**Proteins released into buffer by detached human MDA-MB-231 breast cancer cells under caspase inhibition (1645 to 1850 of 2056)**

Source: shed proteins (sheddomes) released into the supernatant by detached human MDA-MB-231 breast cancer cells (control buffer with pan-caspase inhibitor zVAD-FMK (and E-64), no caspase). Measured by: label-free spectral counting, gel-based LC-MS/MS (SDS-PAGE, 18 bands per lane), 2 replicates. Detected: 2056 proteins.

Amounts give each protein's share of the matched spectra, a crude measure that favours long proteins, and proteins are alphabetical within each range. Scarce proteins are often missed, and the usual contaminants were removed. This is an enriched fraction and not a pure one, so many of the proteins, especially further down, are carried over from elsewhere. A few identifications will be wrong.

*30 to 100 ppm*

| Symbol | Description | Annotated in |
| --- | --- | --- |
| ABI2 | Abl interactor 2 | cytoplasm and nucleus |
| AGR2 | Anterior gradient protein 2 homolog | secreted and endoplasmic reticulum |
| AIDA | Axin interactor, dorsalization-associated protein |  |
| ANAPC1 | Anaphase-promoting complex subunit 1 |  |
| ANAPC10 | Anaphase-promoting complex subunit 10 |  |
| APOBEC3C | DNA dC->dU-editing enzyme APOBEC-3C | nucleus and cytoplasm |
| ARF5 | ADP-ribosylation factor 5 | Golgi and cytoplasm |
| ARFIP2 | Arfaptin-2 | Golgi |
| ARMH3 | Armadillo-like helical domain-containing protein 3 | Golgi and cytoplasm |
| ASAP2 | Arf-GAP with SH3 domain, ANK repeat and PH domain-containing protein 2 | cytoplasm and Golgi |
| ATP6V1H | V-type proton ATPase subunit H | cytoplasmic vesicle and clathrin-coated vesicle membrane |
| B2M | Beta-2-microglobulin | secreted and cell surface |
| BCAM | Basal cell adhesion molecule | cell membrane |
| BDH2 | Dehydrogenase/reductase SDR family member 6 | cytoplasm |
| BIN1 | Myc box-dependent-interacting protein 1 | nucleus and cytoplasm |
| BRD3 | Bromodomain-containing protein 3 | nucleus and chromosome |
| BUD31 | Protein BUD31 homolog | nucleus |
| C17orf75 | Protein Njmu-R1 | Golgi and cytoplasmic vesicle |
| C1orf50 | Uncharacterized protein C1orf50 |  |
| CARMIL1 | F-actin-uncapping protein LRRC16A | cytoplasm and cytoskeleton |
| CASP6 | Caspase-6 | cytoplasm and nucleus |
| CAT | Catalase | peroxisome |
| CBL | E3 ubiquitin-protein ligase CBL | cytoplasm and cell membrane |
| CBR3 | Carbonyl reductase [NADPH] 3 | cytoplasm |
| CCDC22 | Coiled-coil domain-containing protein 22 | endosome and cytoplasm |
| CDC16 | Cell division cycle protein 16 homolog | cytoplasm and cytoskeleton |
| CDC27 | Cell division cycle protein 27 homolog | nucleus and cytoplasm |
| CDH11 | Cadherin-11 | cell membrane |
| CDK6 | Cyclin-dependent kinase 6 | cytoplasm and nucleus |
| CDKN2AIP | CDKN2A-interacting protein | nucleus and nucleoplasm |
| CERT1 | Ceramide transfer protein | cytoplasm and Golgi |
| CHAC2 | Glutathione-specific gamma-glutamylcyclotransferase 2 | cytoplasm and cytosol |
| CIAPIN1 | Anamorsin | cytoplasm and nucleus |
| CIRBP | Cold-inducible RNA-binding protein | nucleus and nucleoplasm |
| COASY | Bifunctional coenzyme A synthase | cytoplasm and mitochondrion |
| COG7 | Conserved oligomeric Golgi complex subunit 7 | Golgi |
| CRIP2 | Cysteine-rich protein 2 |  |
| CRYZ | Quinone oxidoreductase | cytoplasm |
| CSK | Tyrosine-protein kinase CSK | cytoplasm and cell membrane |
| CST3 | Cystatin-C | secreted |
| CSTF2 | Cleavage stimulation factor subunit 2 | nucleus |
| CTBP2 | C-terminal-binding protein 2 | nucleus and synapse |
| CTNND1 | Catenin delta-1 | cell junction and adherens junction |
| CTTNBP2NL | CTTNBP2 N-terminal-like protein | cell projection and lamellipodium |
| CUL4A | Cullin-4A |  |
| CYCS | Cytochrome c | mitochondrion |
| DBNL | Drebrin-like protein | cytoplasm and cytoskeleton |
| DCAF8 | DDB1- and CUL4-associated factor 8 | nucleus and cytoplasm |
| DCTN3 | Dynactin subunit 3 | cytoplasm and cytoskeleton |
| DCTN5 | Dynactin subunit 5 | cytoplasm and cytoskeleton |
| DCUN1D5 | DCN1-like protein 5 | nucleus and cytoplasm |
| DFFA | DNA fragmentation factor subunit alpha | cytoplasm |
| DIMT1 | Dimethyladenosine transferase | nucleus and nucleoplasm |
| DKC1 | H/ACA ribonucleoprotein complex subunit DKC1 | nucleus and nucleolus |
| DOCK7 | Dedicator of cytokinesis protein 7 | cell projection and axon |
| ECHDC1 | Ethylmalonyl-CoA decarboxylase | cytoplasm and cytosol |
| EIF1B | Eukaryotic translation initiation factor 1b |  |
| EIF2S2 | Eukaryotic translation initiation factor 2 subunit 2 | cytoplasm and cytosol |
| EML3 | Echinoderm microtubule-associated protein-like 3 | cytoplasm and cytoskeleton |
| EPN1 | Epsin-1 | cytoplasm and cell membrane |
| ERAP1 | Endoplasmic reticulum aminopeptidase 1 | endoplasmic reticulum |
| ERH | Enhancer of rudimentary homolog | nucleus |
| FAM118B | Protein FAM118B | nucleus and cajal body |
| FIS1 | Mitochondrial fission 1 protein | mitochondrion and peroxisome |
| FN3KRP | Ketosamine-3-kinase |  |
| FNTA | Protein farnesyltransferase/geranylgeranyltransferase type-1 subunit alpha |  |
| FYCO1 | FYVE and coiled-coil domain-containing protein 1 | cytoplasmic vesicle and autophagosome |
| G3BP2 | Ras GTPase-activating protein-binding protein 2 | cytoplasm and stress granule |
| GABARAP/GABARAPL1 | Gamma-aminobutyric acid receptor-associated protein | cytoplasmic vesicle and autophagosome membrane |
| GCFC2 | Intron Large complex component GCFC2 | nucleus and nucleoplasm |
| GCLC | Glutamate--cysteine ligase catalytic subunit |  |
| GINS3 | DNA replication complex GINS protein PSF3 | nucleus and chromosome |
| GNAS | Guanine nucleotide-binding protein G(s) subunit alpha isoforms short | cell membrane |
| GNB1 | Guanine nucleotide-binding protein G(I)/G(S)/G(T) subunit beta-1 |  |
| GOPC | Golgi-associated PDZ and coiled-coil motif-containing protein | cytoplasm and Golgi |
| GOT2 | Aspartate aminotransferase, mitochondrial | mitochondrion and cell membrane |
| GPD1L | Glycerol-3-phosphate dehydrogenase 1-like protein | cytoplasm |
| GSK3A | Glycogen synthase kinase-3 alpha |  |
| GTF2F1 | General transcription factor IIF subunit 1 | nucleus |
| GTF3C4 | General transcription factor 3C polypeptide 4 | nucleus |
| HAGH | Hydroxyacylglutathione hydrolase, mitochondrial | mitochondrion and cytoplasm |
| HDDC3 | Guanosine-3',5'-bis(diphosphate) 3'-pyrophosphohydrolase MESH1 |  |
| HEBP2 | Heme-binding protein 2 | cytoplasm and mitochondrion |
| HIKESHI | Protein Hikeshi | cytoplasm and cytosol |
| HIP1R | Huntingtin-interacting protein 1-related protein | cytoplasm and perinuclear region |
| HSP90AB4P | Putative heat shock protein HSP 90-beta 4 | cytoplasm |
| IGF2R | Cation-independent mannose-6-phosphate receptor | Golgi and endosome membrane |
| IWS1 | Protein IWS1 homolog | nucleus |
| JUP | Junction plakoglobin | cell junction and adherens junction |
| KCMF1 | E3 ubiquitin-protein ligase KCMF1 | cytoplasm and late endosome |
| KCTD9 | BTB/POZ domain-containing protein KCTD9 |  |
| KDELR1 | ER lumen protein-retaining receptor 1 | Golgi and cytoplasmic vesicle |
| KTI12 | Protein KTI12 homolog |  |
| LGALSL | Galectin-related protein |  |
| LLGL1 | Lethal(2) giant larvae protein homolog 1 | early endosome membrane and Golgi |
| LPP | Lipoma-preferred partner | nucleus and cytoplasm |
| LRSAM1 | E3 ubiquitin-protein ligase LRSAM1 | cytoplasm |
| MANF | Mesencephalic astrocyte-derived neurotrophic factor | secreted and endoplasmic reticulum |
| MED18 | Mediator of RNA polymerase II transcription subunit 18 | nucleus |
| MOB3A | MOB kinase activator 3A |  |
| MVK | Mevalonate kinase | cytoplasm and peroxisome |
| MYG1 | MYG1 exonuclease | nucleus and nucleoplasm |
| NEK7 | Serine/threonine-protein kinase Nek7 | nucleus and cytoplasm |
| NEMF | Ribosome quality control complex subunit NEMF | cytoplasm and cytosol |
| NME7 | Nucleoside diphosphate kinase homolog 7 | cytoplasm and cytoskeleton |
| NPC2 | NPC intracellular cholesterol transporter 2 | secreted and endoplasmic reticulum |
| NR2C2AP | Nuclear receptor 2C2-associated protein | nucleus |
| NUBP1 | Cytosolic Fe-S cluster assembly factor NUBP1 | cytoplasm and nucleus |
| NUP214 | Nuclear pore complex protein Nup214 | nucleus and nuclear pore complex |
| NUP62 | Nuclear pore glycoprotein p62 | nucleus and nuclear pore complex |
| NUP85 | Nuclear pore complex protein Nup85 | nucleus and nuclear pore complex |
| NUP93 | Nuclear pore complex protein Nup93 | nucleus and nuclear pore complex |
| PABPN1 | Polyadenylate-binding protein 2 | nucleus and cytoplasm |
| PAF1 | RNA polymerase II-associated factor 1 homolog | nucleus |
| PBK | Lymphokine-activated killer T-cell-originated protein kinase |  |
| PCYT1A | Choline-phosphate cytidylyltransferase A | cytoplasm and cytosol |
| PDCD4 | Programmed cell death protein 4 | nucleus and cytoplasm |
| PES1 | Pescadillo homolog | nucleus and nucleolus |
| PFDN1 | Prefoldin subunit 1 |  |
| PHLDA2 | Pleckstrin homology-like domain family A member 2 | cytoplasm and membrane |
| PLPBP | Pyridoxal phosphate homeostasis protein |  |
| PNO1 | RNA-binding protein PNO1 | nucleus and nucleolus |
| POP1 | Ribonucleases P/MRP protein subunit POP1 | nucleus and nucleolus |
| POP7 | Ribonuclease P protein subunit p20 | nucleus and nucleolus |
| PPCS | Phosphopantothenate--cysteine ligase |  |
| PPIE | Peptidyl-prolyl cis-trans isomerase E | nucleus |
| PPM1A | Protein phosphatase 1A | nucleus and cytoplasm |
| PPP3CA | Protein phosphatase 3 catalytic subunit alpha | cytoplasm and cell membrane |
| PRC1 | Protein regulator of cytokinesis 1 | nucleus and cytoplasm |
| PRRC1 | Protein PRRC1 | Golgi and cytoplasm |
| PRRC2A | Protein PRRC2A | cytoplasm and nucleus |
| PTPN1 | Tyrosine-protein phosphatase non-receptor type 1 | endoplasmic reticulum |
| QDPR | Dihydropteridine reductase |  |
| QKI | KH domain-containing RNA-binding protein QKI | nucleus and cytoplasm |
| QRICH1 | Transcriptional regulator QRICH1 | nucleus and cytoplasm |
| QTRT1 | Queuine tRNA-ribosyltransferase catalytic subunit 1 | cytoplasm and mitochondrion |
| RAB5A | Ras-related protein Rab-5A | cell membrane and early endosome membrane |
| RAE1 | mRNA export factor RAE1 | cytoplasm and nucleus |
| RB1 | Retinoblastoma-associated protein | nucleus and cytoplasm |
| REXO2 | Oligoribonuclease, mitochondrial | mitochondrion and cytoplasm |
| RFTN1 | Raftlin | cell membrane and cytoplasm |
| RFX1 | MHC class II regulatory factor RFX1 | nucleus |
| RNF20 | E3 ubiquitin-protein ligase BRE1A | nucleus |
| RPL26 | Large ribosomal subunit protein uL24 | cytoplasm |
| RPL35 | Large ribosomal subunit protein uL29 | cytoplasm |
| RPL7L1 | Ribosomal protein uL30-like |  |
| RPP14 | Ribonuclease P protein subunit p14 | nucleus and nucleolus |
| RPS26/RPS26P11 | Small ribosomal subunit protein eS26 | cytoplasm and cytosol |
| RTN3 | Reticulon-3 | endoplasmic reticulum and Golgi |
| S100A13 | Protein S100-A13 | cytoplasm and secreted |
| S100A16 | Protein S100-A16 | nucleus and nucleolus |
| SCYL2 | SCY1-like protein 2 | cytoplasmic vesicle and clathrin-coated vesicle |
| SEC22B | Vesicle-trafficking protein SEC22b | endoplasmic reticulum and Golgi |
| SEH1L | Nucleoporin SEH1 | chromosome and centromere |
| SF3A3 | Splicing factor 3A subunit 3 | nucleus |
| SHMT1 | Serine hydroxymethyltransferase, cytosolic | cytoplasm |
| SHOC2 | Leucine-rich repeat protein SHOC-2 | cytoplasm and nucleus |
| SLC3A2 | Amino acid transporter heavy chain SLC3A2 | apical cell membrane and cell membrane |
| SMARCA4/SMARCA2 | SWI/SNF-related matrix-associated actin-dependent regulator of chromatin subfamily A member 4 | nucleus |
| SMARCC1 | SWI/SNF complex subunit SMARCC1 | nucleus and cytoplasm |
| SNRPF | Small nuclear ribonucleoprotein F | cytoplasm and cytosol |
| SNU13 | NHP2-like protein 1 | nucleus and nucleolus |
| SNW1 | SNW domain-containing protein 1 | nucleus |
| SNX9 | Sorting nexin-9 | cytoplasmic vesicle membrane and cell membrane |
| SRI | Sorcin | cytoplasm and sarcoplasmic reticulum membrane |
| SRRM1 | Serine/arginine repetitive matrix protein 1 | nucleus |
| SRSF9 | Serine/arginine-rich splicing factor 9 | nucleus |
| SSU72 | RNA polymerase II subunit A C-terminal domain phosphatase SSU72 | nucleus and cytoplasm |
| STAMBP | STAM-binding protein | nucleus and membrane |
| STRN | Striatin | cytoplasm and membrane |
| TAX1BP3 | Tax1-binding protein 3 | cytoplasm and nucleus |
| TBL1XR1 | F-box-like/WD repeat-containing protein TBL1XR1 | nucleus |
| THOC3 | THO complex subunit 3 | nucleus |
| TIGAR | Fructose-2,6-bisphosphatase TIGAR | cytoplasm and nucleus |
| TOM1L2 | TOM1-like protein 2 |  |
| TOP1 | DNA topoisomerase 1 | nucleus and nucleolus |
| TP53I3 | Quinone oxidoreductase PIG3 |  |
| TRAPPC1 | Trafficking protein particle complex subunit 1 | Golgi and endoplasmic reticulum |
| TRAPPC11 | Trafficking protein particle complex subunit 11 | Golgi |
| TRAPPC2L | Trafficking protein particle complex subunit 2-like protein | cytoplasm and perinuclear region |
| TRAPPC6B | Trafficking protein particle complex subunit 6B | Golgi and endoplasmic reticulum |
| TTC1 | Tetratricopeptide repeat protein 1 |  |
| TUBA4A | Tubulin alpha-4A chain | cytoplasm and cytoskeleton |
| TUBG1/TUBG2 | Tubulin gamma-1 chain | cytoplasm and cytoskeleton |
| TXNL4A | Thioredoxin-like protein 4A | nucleus |
| UBL4A | Ubiquitin-like protein 4A | cytoplasm and cytosol |
| UCK2 | Uridine-cytidine kinase 2 |  |
| UNC119B | Protein unc-119 homolog B | cell projection and cilium |
| USP11 | Ubiquitin carboxyl-terminal hydrolase 11 | nucleus and cytoplasm |
| VPS16 | Vacuolar protein sorting-associated protein 16 homolog | late endosome membrane and lysosome |
| VPS45 | Vacuolar protein sorting-associated protein 45 | Golgi and endosome membrane |
| VPS51 | Vacuolar protein sorting-associated protein 51 homolog | Golgi and recycling endosome |
| VSIG8 | V-set and immunoglobulin domain-containing protein 8 |  |
| WASL | Actin nucleation-promoting factor WASL | cytoplasm and cytoskeleton |
| WDFY1 | WD repeat and FYVE domain-containing protein 1 | early endosome |
| WDR26 | WD repeat-containing protein 26 | cytoplasm and nucleus |
| WDR45 | WD repeat domain phosphoinositide-interacting protein 4 | preautophagosomal structure and cytoplasm |
| WDR45B | WD repeat domain phosphoinositide-interacting protein 3 | preautophagosomal structure and lysosome |
| XPO4 | Exportin-4 | cytoplasm and nucleus |
| XRCC1 | DNA repair protein XRCC1 | nucleus and chromosome |
| YBX3/YBX2 | Y-box-binding protein 3 | cytoplasm and nucleus |
| YOD1 | Ubiquitin thioesterase OTU1 | cytoplasm |
| YRDC | Threonylcarbamoyl-AMP synthase | cytoplasm and mitochondrion |
| ZNF185 | Zinc finger protein 185 | cytoplasm and cytoskeleton |
| ZNF622 | Cytoplasmic 60S subunit biogenesis factor ZNF622 | cytoplasm and nucleus |
| ZZEF1 | Zinc finger ZZ-type and EF-hand domain-containing protein 1 |  |